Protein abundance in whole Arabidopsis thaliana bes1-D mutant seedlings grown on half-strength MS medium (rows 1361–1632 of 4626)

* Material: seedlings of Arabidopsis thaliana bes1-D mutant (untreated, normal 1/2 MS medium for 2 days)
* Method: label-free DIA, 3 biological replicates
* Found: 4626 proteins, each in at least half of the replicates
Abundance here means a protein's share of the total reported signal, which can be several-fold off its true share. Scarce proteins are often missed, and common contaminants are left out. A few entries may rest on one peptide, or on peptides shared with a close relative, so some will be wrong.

Rank	Gene	Description	Abundance (ppm)
1361	ECR	Very-long-chain enoyl-CoA reductase	42
1362	RABD1	Ras-related protein RABD1	42
1363	CYS5	Cysteine proteinase inhibitor 5	42
1364	At3g27570	AT3g27570/MMJ24_12	42
1365	At4g23680	Bet v I/Major latex protein domain-containing protein	42
1366	At4g13780	Methionine--tRNA ligase, cytoplasmic	42
1367	At1g27020	2-oxoadipate dioxygenase/decarboxylase	42
1368	At5g58490	NAD-dependent epimerase/dehydratase domain-containing protein	42
1369	FKFBP	6-phosphofructo-2-kinase/fructose-2,6-bisphosphatase	42
1370	F3H	Naringenin,2-oxoglutarate 3-dioxygenase	42
1371	At5g39410	Probable mitochondrial saccharopine dehydrogenase-like oxidoreductase At5g39410	42
1372	RPS7B	Small ribosomal subunit protein eS7y	42
1373	AT5G17170.1		42
1374	RPN2A	26S proteasome non-ATPase regulatory subunit 1 homolog A	42
1375	MSBP2	Membrane steroid-binding protein 2	41
1376	At5g48220	indole-3-glycerol-phosphate synthase	41
1377	TGG2	Myrosinase 2	41
1378	AT2S2	2S seed storage protein 2	41
1379	NRPB11	DNA-directed RNA polymerases II, IV and V subunit 11	41
1380	AT4G39960.1		41
1381	At2g28790	Pathogenesis-related thaumatin superfamily protein	41
1382	EDD1	Glycine--tRNA ligase, chloroplastic/mitochondrial 2	41
1383	LHCA2	Photosystem I chlorophyll a/b-binding protein 2, chloroplastic	41
1384	At5g62340	(thale cress) hypothetical protein	41
1385	RABA2A	Ras-related protein RABA2a	41
1386	At2g17340	Damage-control phosphatase At2g17340	41
1387	At3g13860	Chaperonin CPN60-like 2, mitochondrial	41
1388	CHI3	Probable chalcone--flavanone isomerase 3	41
1389	RPN3A	26S proteasome non-ATPase regulatory subunit 3 homolog A	41
1390	At3g07810	Putative RNA-binding protein	41
1391	PAF2	Proteasome subunit alpha type-1-B	40
1392	CYC1-1	Cytochrome c1 1, heme protein, mitochondrial	40
1393	At1g29040	50S ribosomal protein L34	40
1394	At1g33600	Leucine-rich repeat (LRR) family protein	40
1395	At1g01800	NAD(P)-binding Rossmann-fold superfamily protein	40
1396	ALAAT2	Alanine aminotransferase 2, mitochondrial	40
1397	NEET	CDGSH iron-sulfur domain-containing protein NEET	40
1398	OEP80	Outer envelope protein 80, chloroplastic	40
1399	At4g01870	TolB protein-like protein	40
1400	PTAC5	Protein disulfide isomerase pTAC5, chloroplastic	40
1401	At5g08650	Translation factor GUF1 homolog, chloroplastic	40
1402	MPK4	Mitogen-activated protein kinase 4	40
1403	RACK1B	Small ribosomal subunit protein RACK1y	40
1404	PER69	Peroxidase 69	40
1405	SPP	Stromal processing peptidase, chloroplastic	40
1406	RABB1C	Ras-related protein RABB1c	40
1407	CYP97B3	Cytochrome P450 97B3, chloroplastic	40
1408	DGR2	Protein DUF642 L-GALACTONO-1,4-LACTONE-RESPONSIVE GENE 2	40
1409	CHC2	Clathrin heavy chain 2	40
1410	ILL4	IAA-amino acid hydrolase ILR1-like 4	40
1411	At3g03920	Putative H/ACA ribonucleoprotein complex subunit 1-like protein 1	40
1412	At1g62020	Coatomer subunit alpha-1	40
1413	APR2	5'-adenylylsulfate reductase 2, chloroplastic	40
1414	At5g08530	NADH dehydrogenase [ubiquinone] flavoprotein 1, mitochondrial	39
1415	At5g53140	Probable protein phosphatase 2C 76	39
1416	AT3G55200.1		39
1417	PSB27-1	Photosystem II repair protein PSB27-H1, chloroplastic	39
1418	At1g21680	DPP6 N-terminal domain-like protein	39
1419	CRRSP38	Cysteine-rich repeat secretory protein 38	39
1420	At1g18070	T10F20.8 protein	39
1421	At5g19370	Rhodanese-like/PpiC domain-containing protein 12, chloroplastic	39
1422	RPL10AA	Large ribosomal subunit protein uL1z	39
1423	AL7	PHD finger protein ALFIN-LIKE 7	39
1424	HISN4	Imidazole glycerol phosphate synthase hisHF, chloroplastic	39
1425	DDI1	Protein DNA-DAMAGE INDUCIBLE 1	39
1426	ACA4	Calcium-transporting ATPase 4, plasma membrane-type	39
1427	At3g55430	glucan endo-1,3-beta-D-glucosidase	39
1428	At1g50450	Saccharopine dehydrogenase NADP binding domain-containing protein	39
1429	At5g13030	Selenoprotein O	39
1430	CEQORH	Chloroplast envelope quinone oxidoreductase homolog	39
1431	XK2	Xylulose kinase 2	39
1432	CHL	Chloroplastic lipocalin	39
1433	AT5G08060.1		38
1434	At4g27700	Rhodanese-like domain-containing protein 14, chloroplastic	38
1435	SEC13B	Protein transport protein SEC13 homolog B	38
1436	At3g07670	Rubisco methyltransferase family protein	38
1437	LTA3	Dihydrolipoyllysine-residue acetyltransferase component 1 of pyruvate dehydrogenase complex, mitochondrial	38
1438	At3g46280	Uncharacterized protein At3g46280	38
1439	At1g57770	FAD/NAD(P)-binding oxidoreductase family protein	38
1440	AT1G29250.1		38
1441	PTI11	PTI1-like tyrosine-protein kinase 1	38
1442	RPL32A	Large ribosomal subunit protein eL32z	38
1443	RNJ	Ribonuclease J	38
1444	MAP65-1	65-kDa microtubule-associated protein 1	38
1445	RABG3A	Ras-related protein RABG3a	38
1446	AT2G32090.1		38
1447	NMT1	Glycylpeptide N-tetradecanoyltransferase 1	38
1448	FLK	Flowering locus K homology domain	38
1449	At2g29340	Tropinone reductase homolog At2g29340	38
1450	EMB1144	Chorismate synthase, chloroplastic	38
1451	ASA2	Anthranilate synthase alpha subunit 2, chloroplastic	38
1452	SUFE1	SufE-like protein 1, chloroplastic/mitochondrial	38
1453	VLN3	Villin-3	38
1454	EMB2247	Valine--tRNA ligase, chloroplastic/mitochondrial 2	38
1455	At5g24490	30S ribosomal protein	38
1456	S-ACP-DES5	Stearoyl-[acyl-carrier-protein] 9-desaturase 5, chloroplastic	37
1457	At5g02050	At5g02050	37
1458	At1g04040	At1g04040/F21M11_2	37
1459	GYRA	DNA gyrase subunit A, chloroplastic/mitochondrial	37
1460	PDS	15-cis-phytoene desaturase, chloroplastic/chromoplastic	37
1461	At5g24690	Uncharacterized protein At5g24690	37
1462	At3g62790	NADH dehydrogenase [ubiquinone] iron-sulfur protein 5-B	37
1463	At2g05830	Methylthioribose-1-phosphate isomerase	37
1464	At4g26870	Aspartate--tRNA ligase 1, cytoplasmic	37
1465	At5g51830	Probable fructokinase-7	37
1466	RPL10AB	Large ribosomal subunit protein uL1y	37
1467	CLO	110 kDa U5 small nuclear ribonucleoprotein component CLO	37
1468	PRP19B	Pre-mRNA-processing factor 19 homolog 2	37
1469	SAL1	3'(2'),5'-bisphosphate nucleotidase 1	37
1470	DJA6	Chaperone protein dnaJ A6, chloroplastic	37
1471	ndhS	NAD(P)H-quinone oxidoreductase subunit S, chloroplastic	37
1472	PROC1	Pyrroline-5-carboxylate reductase	37
1473	NRPB3	DNA-directed RNA polymerases II, IV and V subunit 3	37
1474	HPCA1	Leucine-rich repeat receptor protein kinase HPCA1	37
1475	At1g07750	AT1G07750 protein	37
1476	FZL	Probable transmembrane GTPase FZO-like, chloroplastic	37
1477	ORP1A	Oxysterol-binding protein-related protein 1A	37
1478	SLY1	SEC1 family transport protein SLY1	36
1479	CGS1	Cystathionine gamma-synthase 1, chloroplastic	36
1480	PAB8	Polyadenylate-binding protein 8	36
1481	CYN	Cyanate hydratase	36
1482	At2g21385	Uncharacterized protein	36
1483	At4g22690	Putative cytochrome P450 protein	36
1484	BSL2	Serine/threonine-protein phosphatase BSL2	36
1485	AKR4C10	Aldo-keto reductase family 4 member C10	36
1486	At1g72550	Phenylalanine--tRNA ligase beta subunit, cytoplasmic	36
1487	UXS2	UDP-glucuronic acid decarboxylase 2	36
1488	IPS2	Inositol-3-phosphate synthase isozyme 2	36
1489	At3g63000	NPL4-like protein 1	36
1490	PRMT13	Probable histone-arginine methyltransferase 1.3	36
1491	At5g38520	AB hydrolase-1 domain-containing protein	36
1492	UGT88A1	UDP-glycosyltransferase 88A1	36
1493	NUDT14	Nudix hydrolase 14, chloroplastic	36
1494	HISN2	Histidine biosynthesis bifunctional protein hisIE, chloroplastic	36
1495	AT5G56350.1		36
1496	TRN1	Transportin-1	36
1497	MURE	UDP-N-acetylmuramoyl-L-alanyl-D-glutamate--2,6-diaminopimelate ligase MurE homolog, chloroplastic	36
1498	AT1G71920.1		35
1499	DHDPS2	4-hydroxy-tetrahydrodipicolinate synthase 2, chloroplastic	35
1500	AATP2	ADP,ATP carrier protein 2, chloroplastic	35
1501	HIR1	Hypersensitive-induced response protein 1	35
1502	ASD1	Alpha-L-arabinofuranosidase 1	35
1503	SAG13	Senescence-associated protein 13	35
1504	SS3	Starch synthase 3, chloroplastic/amyloplastic	35
1505	DWF5	7-dehydrocholesterol reductase	35
1506	RABC1	Ras-related protein RABC1	35
1507	RPS24B	Small ribosomal subunit protein eS24y	35
1508	PGIP1	Polygalacturonase inhibitor 1	35
1509	TIF3E1	Eukaryotic translation initiation factor 3 subunit E	35
1510	At3g63050	Uncharacterized protein	35
1511	At2g30620	Histone H1.2	35
1512	APS4	ATP sulfurylase 4, chloroplastic	35
1513	At1g47710	Serpin-ZX	35
1514	AT5G41970.1		35
1515	At5g46580	Pentatricopeptide repeat-containing protein At5g46580, chloroplastic	35
1516	At1g16820	Vacuolar ATP synthase catalytic subunit-related / V-ATPase-related / vacuolar proton pump-like protein	35
1517	At3g50270	HXXXD-type acyl-transferase family protein	35
1518	SS1	Starch synthase 1, chloroplastic/amyloplastic	35
1519	At1g67350	At1g67350	35
1520	AHASS2	Acetolactate synthase small subunit 2, chloroplastic	35
1521	HIR3	Hypersensitive-induced response protein 3	35
1522	PHB1	Prohibitin-1, mitochondrial	35
1523	LTPG5	Non-specific lipid transfer protein GPI-anchored 5	34
1524	SKD1	Protein SUPPRESSOR OF K(+) TRANSPORT GROWTH DEFECT 1	34
1525	At2g37690	phosphoribosylaminoimidazole carboxylase	34
1526	HXK1	Hexokinase-1	34
1527	GAMMACA3	Gamma carbonic anhydrase 3, mitochondrial	34
1528	FKBP17-2	Peptidyl-prolyl cis-trans isomerase FKBP17-2, chloroplastic	34
1529	PATL3	Patellin-3	34
1530	At5g66420	AT5g66420/K1F13_7	34
1531	UBP6	Ubiquitin carboxyl-terminal hydrolase 6	34
1532	STL2P	SEC12-like protein 2	34
1533	HSP70-17	Heat shock 70 kDa protein 17	34
1534	At1g02150	Pentatricopeptide repeat-containing protein At1g02150	34
1535	PNSL3	Photosynthetic NDH subunit of lumenal location 3, chloroplastic	34
1536	At2g32240	At2g32240/F22D22.1	34
1537	UBC36	Ubiquitin-conjugating enzyme E2 36	34
1538	PK	Pyridoxal kinase	34
1539	CYP97C1	Carotene epsilon-monooxygenase, chloroplastic	34
1540	AGT2	Alanine--glyoxylate aminotransferase 2 homolog 1, mitochondrial	34
1541	MBD10	Methyl-CpG-binding domain-containing protein 10	34
1542	BXL7	Probable beta-D-xylosidase 7	34
1543	GLY3	Persulfide dioxygenase ETHE1 homolog, mitochondrial	34
1544	RFS6	Probable galactinol--sucrose galactosyltransferase 6	34
1545	AT2S4	2S seed storage protein 4	34
1546	AT1G09850.1		34
1547	At4g13200	Uncharacterized protein At4g13200, chloroplastic	34
1548	SC35	Serine/arginine-rich splicing factor SC35	34
1549	UGD2	UDP-glucose 6-dehydrogenase 2	34
1550	CSY2	Citrate synthase 2, peroxisomal	34
1551	CRC	12S seed storage protein CRC	34
1552	FTRA2	Ferredoxin-thioredoxin reductase subunit A2, chloroplastic	34
1553	ISPF	2-C-methyl-D-erythritol 2,4-cyclodiphosphate synthase, chloroplastic	34
1554	At1g04420	Aldo/keto reducatase family protein	34
1555	SMD3B	Small nuclear ribonucleoprotein SmD3b	34
1556	AHASS1	Acetolactate synthase small subunit 1, chloroplastic	34
1557	RABA5A	Ras-related protein RABA5a	33
1558	PAL1	Phenylalanine ammonia-lyase 1	33
1559	At5g47890	NADH dehydrogenase [ubiquinone] 1 alpha subcomplex subunit 2	33
1560	SFR2	Galactolipid galactosyltransferase SFR2, chloroplastic	33
1561	GLU2	Ferredoxin-dependent glutamate synthase 2, chloroplastic	33
1562	ndhM	NAD(P)H-quinone oxidoreductase subunit M, chloroplastic	33
1563	TIF3C1	Eukaryotic translation initiation factor 3 subunit C	33
1564	At3g15980	Coatomer subunit beta'-3	33
1565	AT5G38530.1		33
1566	AT5G60160.1		33
1567	EIF2B	Eukaryotic translation initiation factor 2 subunit beta	33
1568	CLB	Calcium-dependent lipid-binding protein	33
1569	BRR2A	DExH-box ATP-dependent RNA helicase DExH12	33
1570	At3g03100	Probable NADH dehydrogenase [ubiquinone] 1 alpha subcomplex subunit 12	33
1571	PDIL2-3	Protein disulfide-isomerase 2-3	33
1572	At3g55605	At3g55605	33
1573	BGLU31	Beta-glucosidase 31	33
1574	GDPDL4	Glycerophosphodiester phosphodiesterase GDPDL4	33
1575	GER2	Putative GDP-L-fucose synthase 2	33
1576	CAD1	Probable cinnamyl alcohol dehydrogenase 1	33
1577	NOP5-2	Probable nucleolar protein 5-2	33
1578	RPL35A	Large ribosomal subunit protein uL29z	32
1579	AT3G12670.1		32
1580	UGT73C6	UDP-glycosyltransferase 73C6	32
1581	At1g11930	Pyridoxal phosphate homeostasis protein	32
1582	CYTB5-D	Cytochrome B5 isoform D	32
1583	At3g02760	Histidine--tRNA ligase, cytoplasmic	32
1584	At3g12080	Uncharacterized protein At3g12080	32
1585	MMT1	Methionine S-methyltransferase	32
1586	PER30	Peroxidase 30	32
1587	At1g28680	(thale cress) hypothetical protein	32
1588	At5g44380	Berberine bridge enzyme-like 24	32
1589	AOC1	Allene oxide cyclase 1, chloroplastic	32
1590	FACT	Fatty alcohol:caffeoyl-CoA acyltransferase	32
1591	MSBP1	Membrane steroid-binding protein 1	32
1592	At4g16380	Heavy metal transport/detoxification superfamily protein	32
1593	PFK1	ATP-dependent 6-phosphofructokinase 1	32
1594	At5g11810	Uncharacterized protein	32
1595	At3g51730	Pulmonary surfactant-associated protein B	32
1596	FDH	3-ketoacyl-CoA synthase 10	32
1597	At1g56700	Peptidase C15, pyroglutamyl peptidase I-like protein	32
1598	GYRBM	DNA gyrase subunit B, mitochondrial	32
1599	PYR1	Abscisic acid receptor PYR1	32
1600	TRM112A	Multifunctional methyltransferase subunit TRM112 homolog A	32
1601	KIN14A	Kinesin-like protein KIN-14A	32
1602	MIRO1	Mitochondrial Rho GTPase 1	32
1603	ATJ2	Chaperone protein dnaJ 2	32
1604	RPL6C	Large ribosomal subunit protein eL6x	32
1605	IGMT5	Indole glucosinolate O-methyltransferase 5	32
1606	SCPL34	Serine carboxypeptidase-like 34	32
1607	XYLA	Xylose isomerase	32
1608	DRT102	DNA damage-repair/toleration protein DRT102	32
1609	FKBP65	Peptidyl-prolyl cis-trans isomerase FKBP65	32
1610	GET3A	ATPase GET3A	32
1611	At2g20760	Clathrin light chain 1	32
1612	HIPP25	Heavy metal-associated isoprenylated plant protein 25	32
1613	AT1G53165.1		31
1614	At3g03980	NADPH-dependent aldehyde reductase-like protein, chloroplastic	31
1615	OOP	Organellar oligopeptidase A, chloroplastic/mitochondrial	31
1616	At2g40660	Nucleic acid-binding, OB-fold-like protein	31
1617	ISPE	4-diphosphocytidyl-2-C-methyl-D-erythritol kinase, chloroplastic	31
1618	VLN2	Villin-2	31
1619	RPL24	Large ribosomal subunit protein uL24c	31
1620	RPS3C	Small ribosomal subunit protein uS3x	31
1621	GGPPS1	Heterodimeric geranylgeranyl pyrophosphate synthase large subunit 1, chloroplastic	31
1622	At5g03900	Uncharacterized protein At5g03900, chloroplastic	31
1623	GGCT2;3	Gamma-glutamylcyclotransferase 2-3	31
1624	DEGP5	Protease Do-like 5, chloroplastic	31
1625	VSR1	Vacuolar-sorting receptor 1	31
1626	CPK3	Calcium-dependent protein kinase 3	31
1627	GRF11	14-3-3-like protein GF14 omicron	31
1628	AT3G04260.1		31
1629	AT4G17100.1		31
1630	At3g04600	Tryptophan--tRNA ligase, cytoplasmic	31
1631	ARD3	Acireductone dioxygenase 3	31
1632	PER3	Peroxidase 3	31